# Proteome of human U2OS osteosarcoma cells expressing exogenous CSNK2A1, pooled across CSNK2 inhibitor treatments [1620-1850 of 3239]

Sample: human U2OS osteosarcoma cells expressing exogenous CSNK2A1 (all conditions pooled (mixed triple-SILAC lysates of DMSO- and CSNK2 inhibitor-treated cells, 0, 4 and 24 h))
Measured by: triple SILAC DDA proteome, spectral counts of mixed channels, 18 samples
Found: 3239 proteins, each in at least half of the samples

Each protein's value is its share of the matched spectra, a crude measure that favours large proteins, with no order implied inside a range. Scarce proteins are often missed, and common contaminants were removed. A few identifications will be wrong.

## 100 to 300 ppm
DNA dC->dU-editing enzyme APOBEC-3C (APOBEC3C) [Q9NRW3]
RNA helicase aquarius (AQR) [O60306]
Actin-related protein 2/3 complex subunit 2 (ARPC2) [O15144]
Core-binding factor subunit beta (CBFB) [Q13951]
Creatine kinase U-type, mitochondrial (CKMT1A/CKMT2) [P12532]
Derlin-1 (DERL1) [Q9BUN8]
ATP-dependent RNA helicase DHX29 (DHX29) [Q7Z478]
Dynamin-2 (DNM2) [P50570]
Ubiquitin-like FUBI-ribosomal protein eS30 fusion protein (FAU) [P62861]
Golgi reassembly-stacking protein 2 (GORASP2) [Q9H8Y8]
Growth factor receptor-bound protein 2 (GRB2) [P62993]
Beta-parvin (PARVB/PARVA) [Q9HBI1]
PHD finger-like domain-containing protein 5A (PHF5A) [Q7RTV0]
Proteasome subunit beta type-8 (PSMB8) [P28062]
Signal transducing adapter molecule 1 (STAM) [Q92783]
Tumor protein D54 (TPD52L2) [O43399]
Ubiquitin-fold modifier 1 (UFM1) [P61960]
Actin-binding protein WASF3 (WASF3/WASF2) [Q9UPY6]

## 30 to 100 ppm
Alanyl-tRNA editing protein Aarsd1 (AARSD1) [Q9BTE6]
ATP-binding cassette sub-family F member 3 (ABCF3) [Q9NUQ8]
Actin-binding LIM protein 1 (ABLIM1) [O14639]
Low molecular weight phosphotyrosine protein phosphatase (ACP1) [P24666]
Afadin (AFDN) [P55196]
Adenylate kinase isoenzyme 1 (AK1) [P00568]
Adenylate kinase 4, mitochondrial (AK4) [P27144]
A-kinase anchor protein 8 (AKAP8) [O43823]
Anaphase-promoting complex subunit 7 (ANAPC7) [Q9UJX3]
Annexin A8 (ANXA8/ANXA8L1) [P13928]
Apolipoprotein L2 (APOL2) [Q9BQE5]
Armadillo repeat-containing X-linked protein 3 (ARMCX3) [Q9UH62]
Probable bifunctional dTTP/UTP pyrophosphatase/methyltransferase protein (ASMTL) [O95671]
Atlastin-2 (ATL2) [Q8NHH9]
Ataxin-2 (ATXN2) [Q99700]
Myc box-dependent-interacting protein 1 (BIN1) [O00499]
eIF5-mimic protein 1 (BZW2) [Q9Y6E2]
Ester hydrolase C11orf54 (C11orf54) [Q9H0W9]
UPF0696 protein C11orf68 (C11orf68) [Q9H3H3]
Cadherin-2 (CDH2/CDH4) [P19022]
Calcium homeostasis endoplasmic reticulum protein (CHERP) [Q8IWX8]
Cold-inducible RNA-binding protein (CIRBP) [Q14011]
CLIP-associating protein 2 (CLASP2) [O75122]
COMM domain-containing protein 9 (COMMD9) [Q9P000]
Coatomer subunit gamma-2 (COPG2) [Q9UBF2]
Crooked neck-like protein 1 (CRNKL1) [Q9BZJ0]
Casein kinase I isoform alpha (CSNK1A1/CSNK1A1L) [P48729]
Transcriptional repressor CTCF (CTCF) [P49711]
Lysosomal protective protein (CTSA) [P10619]
Cathepsin Z (CTSZ) [Q9UBR2]
Cytochrome b5 (CYB5A) [P00167]
DDB1- and CUL4-associated factor 13 (DCAF13) [Q9NV06]
m7GpppX diphosphatase (DCPS) [Q96C86]
Dynactin subunit 3 (DCTN3) [O75935]
ATP-dependent RNA helicase DDX54 (DDX54) [Q8TDD1]
Pre-mRNA-splicing factor ATP-dependent RNA helicase PRP16 (DHX38) [Q92620]
Dimethyladenosine transferase (DIMT1) [Q9UNQ2]
DnaJ homolog subfamily A member 3, mitochondrial (DNAJA3) [Q96EY1]
DnaJ homolog subfamily B member 4 (DNAJB4) [Q9UDY4]
DnaJ homolog subfamily C member 10 (DNAJC10) [Q8IXB1]
DnaJ homolog subfamily C member 2 (DNAJC2) [Q99543]
Deoxynucleotidyltransferase terminal-interacting protein 2 (DNTTIP2) [Q5QJE6]
Desmoglein-2 (DSG2) [Q14126]
Dual specificity protein phosphatase 3 (DUSP3) [P51452]
Dynein light chain Tctex-type 1 (DYNLT1) [P63172]
Enoyl-CoA delta isomerase 2 (ECI2) [O75521]
Eukaryotic translation elongation factor 1 epsilon-1 (EEF1E1) [O43324]
Eukaryotic translation initiation factor 2D (EIF2D) [P41214]
Zinc phosphodiesterase ELAC protein 2 (ELAC2) [Q9BQ52]
Elongin-B (ELOB) [Q15370]
Very long chain fatty acid elongase 1 (ELOVL1) [Q9BW60]
Elongator complex protein 1 (ELP1) [O95163]
ESF1 homolog (ESF1) [Q9H501]
Exosome complex component CSL4 (EXOSC1) [Q9Y3B2]
Exosome complex component RRP42 (EXOSC7) [Q15024]
Acyl-CoA 6-desaturase (FADS2) [O95864]
FAS-associated factor 1 (FAF1) [Q9UNN5]
Oxaloacetate tautomerase FAHD2B, mitochondrial (FAHD2B/FAHD2A) [Q6P2I3]
Protein NOXP20 (FAM114A1) [Q8IWE2]
Protein FAM91A1 (FAM91A1) [Q658Y4]
FAST kinase domain-containing protein 2, mitochondrial (FASTKD2) [Q9NYY8]
Mitochondrial fission 1 protein (FIS1) [Q9Y3D6]
Protein farnesyltransferase/geranylgeranyltransferase type-1 subunit alpha (FNTA) [P49354]
Polypeptide N-acetylgalactosaminyltransferase 2 (GALNT2) [Q10471]
Grancalcin (GCA) [P28676]
Gamma-glutamylcyclotransferase (GGCT) [O75223]
GRB10-interacting GYF protein 2 (GIGYF2) [Q6Y7W6]
Golgi apparatus protein 1 (GLG1) [Q92896]
Mannose-1-phosphate guanylyltransferase catalytic subunit beta (GMPPB) [Q9Y5P6]
Nucleolar GTP-binding protein 2 (GNL2) [Q13823]
Probable glutathione peroxidase 8 (GPX8) [Q8TED1]
Glutamate-rich WD repeat-containing protein 1 (GRWD1) [Q9BQ67]
Eukaryotic peptide chain release factor GTP-binding subunit ERF3B (GSPT2) [Q8IYD1]
3-hydroxyisobutyryl-CoA hydrolase, mitochondrial (HIBCH) [Q6NVY1]
Signal peptide peptidase (HM13) [Q8TCT9]
High mobility group protein B3 (HMGB3) [O15347]
Hydroxysteroid dehydrogenase-like protein 2 (HSDL2) [Q6YN16]
Immunoglobulin-binding protein 1 (IGBP1) [P78318]
Junction plakoglobin (JUP) [P14923]
Katanin p60 ATPase-containing subunit A-like 2 (KATNAL2) [Q8IYT4]
Kinesin-like protein KIFC1 (KIFC1) [Q9BW19]
L-2-hydroxyglutarate dehydrogenase, mitochondrial (L2HGDH) [Q9H9P8]
Ragulator complex protein LAMTOR1 (LAMTOR1) [Q6IAA8]
LIM and senescent cell antigen-like-containing domain protein 1 (LIMS1/LIMS2) [P48059]
LIM and cysteine-rich domains protein 1 (LMCD1) [Q9NZU5]
Leucine-rich repeat-containing protein 40 (LRRC40) [Q9H9A6]
Cell growth-regulating nucleolar protein (LYAR) [Q9NX58]
Mitotic spindle assembly checkpoint protein MAD2A (MAD2L1) [Q13257]
Dual specificity mitogen-activated protein kinase kinase 1 (MAP2K1) [Q02750]
MAP7 domain-containing protein 1 (MAP7D1) [Q3KQU3]
Protein MEMO1 (MEMO1) [Q9Y316]
Mitotic interactor and substrate of PLK1 (MISP) [Q8IVT2]
Methylmalonyl-CoA mutase, mitochondrial (MMUT) [P22033]
U3 small nucleolar ribonucleoprotein protein MPP10 (MPHOSPH10) [O00566]
Large ribosomal subunit protein uL11m (MRPL11) [Q9Y3B7]
Large ribosomal subunit protein mL38 (MRPL38) [Q96DV4]
Large ribosomal subunit protein mL45 (MRPL45) [Q9BRJ2]
Small ribosomal subunit protein uS17m (MRPS17) [Q9Y2R5]
Small ribosomal subunit protein mS22 (MRPS22) [P82650]
Small ribosomal subunit protein mS27 (MRPS27) [Q92552]
Small ribosomal subunit protein uS7m (MRPS7) [Q9Y2R9]
N-alpha-acetyltransferase 50 (NAA50) [Q9GZZ1]
Nicastrin (NCSTN) [Q92542]
NADH dehydrogenase [ubiquinone] iron-sulfur protein 2, mitochondrial (NDUFS2) [O75306]
NADH dehydrogenase [ubiquinone] iron-sulfur protein 8, mitochondrial (NDUFS8) [O00217]
Negative elongation factor A (NELFA) [Q9H3P2]
Negative elongation factor C/D (NELFCD) [Q8IXH7]
Nucleoside diphosphate kinase homolog 7 (NME7) [Q9Y5B8]
Nucleolar complex protein 2 homolog (NOC2L) [Q9Y3T9]
Nucleolar complex protein 4 homolog (NOC4L) [Q9BVI4]
GTPase NRas (NRAS) [P01111]
Sterol-4-alpha-carboxylate 3-dehydrogenase, decarboxylating (NSDHL) [Q15738]
28S rRNA (cytosine-C(5))-methyltransferase (NSUN5) [Q96P11]
Cytosolic Fe-S cluster assembly factor NUBP1 (NUBP1) [P53384]
Kinetochore protein Nuf2 (NUF2) [Q9BZD4]
Nucleoporin NUP188 (NUP188) [Q5SRE5]
Nucleoporin Nup43 (NUP43) [Q8NFH3]
Bifunctional 3'-phosphoadenosine 5'-phosphosulfate synthase 1 (PAPSS1) [O43252]
Protein PAT1 homolog 1 (PATL1) [Q86TB9]
PCI domain-containing protein 2 (PCID2) [Q5JVF3]
PDZ and LIM domain protein 2 (PDLIM2) [Q96JY6]
[Pyruvate dehydrogenase [acetyl-transferring]]-phosphatase 1, mitochondrial (PDP1) [Q9P0J1]
6-phosphogluconolactonase (PGLS) [O95336]
Putative phospholipase B-like 2 (PLBD2) [Q8NHP8]
1-phosphatidylinositol 4,5-bisphosphate phosphodiesterase delta-3 (PLCD3) [Q8N3E9]
Serine/threonine-protein kinase PLK1 (PLK1) [P53350]
Pleiotropic regulator 1 (PLRG1) [O43660]
Phosphomevalonate kinase (PMVK) [Q15126]
DNA-directed RNA polymerases I and III subunit RPAC1 (POLR1C) [O15160]
DNA-directed RNA polymerase II subunit RPB1 (POLR2A) [P24928]
DNA-directed RNA polymerase II subunit RPB3 (POLR2C) [P19387]
DNA-directed RNA polymerases I, II, and III subunit RPABC1 (POLR2E) [P19388]
Serine/threonine-protein phosphatase 4 catalytic subunit (PPP4C) [P60510]
Serine/threonine-protein phosphatase 6 catalytic subunit (PPP6C) [O00743]
DNA primase large subunit (PRIM2) [P49643]
cAMP-dependent protein kinase type I-alpha regulatory subunit (PRKAR1A) [P10644]
cAMP-dependent protein kinase type II-beta regulatory subunit (PRKAR2B) [P31323]
Focal adhesion kinase 1 (PTK2) [Q05397]
Serine/threonine-protein phosphatase 2A activator (PTPA) [Q15257]
Transcriptional regulator protein Pur-beta (PURB) [Q96QR8]
Pseudouridylate synthase 7 homolog (PUS7) [Q96PZ0]
Pyrroline-5-carboxylate reductase 3 (PYCR3) [Q53H96]
Dihydropteridine reductase (QDPR) [P09417]
KH domain-containing RNA-binding protein QKI (QKI) [Q96PU8]
Nicotinate-nucleotide pyrophosphorylase [carboxylating] (QPRT) [Q15274]
Ras-related protein Rab-31 (RAB31) [Q13636]
Ras-related protein Rab-34 (RAB34) [Q9BZG1]
Ras-related protein Rab-3A (RAB3A/RAB13/RAB15/…) [P20336]
Double-strand-break repair protein rad21 homolog (RAD21/RAD21L1) [O60216]
Rap1 GTPase-GDP dissociation stimulator 1 (RAP1GDS1) [P52306]
Probable RNA-binding protein 19 (RBM19) [Q9Y4C8]
RNA-binding protein 27 (RBM27) [Q9P2N5]
RNA-binding protein 42 (RBM42) [Q9BTD8]
Reticulocalbin-2 (RCN2) [Q14257]
Transforming protein RhoA (RHOA) [P61586]
Rho-related GTP-binding protein RhoG (RHOG) [P84095]
RNA polymerase II-associated protein 3 (RPAP3) [Q9H6T3]
Ribosome production factor 2 homolog (RPF2) [Q9H7B2]
Large ribosomal subunit protein eL34 (RPL34) [P49207]
Regulation of nuclear pre-mRNA domain-containing protein 1B (RPRD1B) [Q9NQG5]
Succinate dehydrogenase [ubiquinone] iron-sulfur subunit, mitochondrial (SDHB) [P21912]
Protein transport protein Sec24B (SEC24B) [O95487]
Septin-5 (SEPTIN5) [Q99719]
Splicing factor 3B subunit 4 (SF3B4) [Q15427]
Mitochondrial 2-oxoglutarate/malate carrier protein (SLC25A11) [Q02978]
Electrogenic aspartate/glutamate antiporter SLC25A12, mitochondrial (SLC25A12) [O75746]
Solute carrier family 2, facilitated glucose transporter member 1 (SLC2A1) [P11166]
Kanadaptin (SLC4A1AP) [Q9BWU0]
STE20-like serine/threonine-protein kinase (SLK) [Q9H2G2]
SAFB-like transcription modulator (SLTM) [Q9NWH9]
Synaptosomal-associated protein 23 (SNAP23) [O00161]
Sorting nexin-9 (SNX9) [Q9Y5X1]
Kinetochore protein Spc24 (SPC24) [Q8NBT2]
Signal peptidase complex subunit 2 (SPCS2) [Q15005]
Serine/arginine-rich splicing factor 11 (SRSF11) [Q05519]
Serine/arginine-rich splicing factor 4 (SRSF4) [Q08170]
Serine/arginine-rich splicing factor 5 (SRSF5) [Q13243]
Stomatin (STOM) [P27105]
Dolichyl-diphosphooligosaccharide--protein glycosyltransferase subunit STT3A (STT3A) [P46977]
Nesprin-1 (SYNE1) [Q8NF91]
Translational activator of cytochrome c oxidase 1 (TACO1) [Q9BSH4]
Very-long-chain enoyl-CoA reductase (TECR) [Q9NZ01]
Telomeric repeat-binding factor 2-interacting protein 1 (TERF2IP) [Q9NYB0]
Testis-expressed protein 10 (TEX10) [Q9NXF1]
THO complex subunit 6 (THOC6) [Q86W42]
Mitochondrial import inner membrane translocase subunit Tim23 (TIMM23/TIMM23B) [O14925]
Tight junction protein 1 (TJP1) [Q07157]
Voltage-gated monoatomic cation channel TMEM109 (TMEM109) [Q9BVC6]
DNA topoisomerase 2-beta (TOP2B) [Q02880]
Torsin-1A-interacting protein 1 (TOR1AIP1) [Q5JTV8]
Tripeptidyl-peptidase 2 (TPP2) [P29144]
Thyroid receptor-interacting protein 6 (TRIP6) [Q15654]
tRNA (adenine(58)-N(1))-methyltransferase non-catalytic subunit TRM6 (TRMT6) [Q9UJA5]
Tumor susceptibility gene 101 protein (TSG101) [Q99816]
Tubulin beta-4A chain (TUBB4A) [P04350]
Ubiquitin-associated protein 2 (UBAP2) [Q5T6F2]
Ubiquitin-conjugating enzyme E2 Z (UBE2Z) [Q9H832]
Ubiquilin-4 (UBQLN4) [Q9NRR5]
Protein unc-45 homolog A (UNC45A) [Q9H3U1]
Uridine phosphorylase 1 (UPP1) [Q16831]
Ubiquitin carboxyl-terminal hydrolase 9Y (USP9Y/USP9X) [O00507]
Protein VAC14 homolog (VAC14) [Q08AM6]
Vacuolar protein sorting-associated protein 29 (VPS29) [Q9UBQ0]
Vacuolar protein sorting-associated protein 4B (VPS4B) [O75351]
WD repeat-containing protein 3 (WDR3) [Q9UNX4]
Methylosome protein WDR77 (WDR77) [Q9BQA1]
Pre-mRNA-splicing factor SYF1 (XAB2) [Q9HCS7]
Zinc finger CCCH domain-containing protein 14 (ZC3H14) [Q6PJT7]
Zinc finger CCCH-type antiviral protein 1 (ZC3HAV1) [Q7Z2W4]
mRNA decay activator protein ZFP36L2 (ZFP36L2/ZFP36L1) [P47974]
CAAX prenyl protease 1 homolog (ZMPSTE24) [O75844]
Zinc finger protein 638 (ZNF638) [Q14966]
Zinc finger Ran-binding domain-containing protein 2 (ZRANB2) [O95218]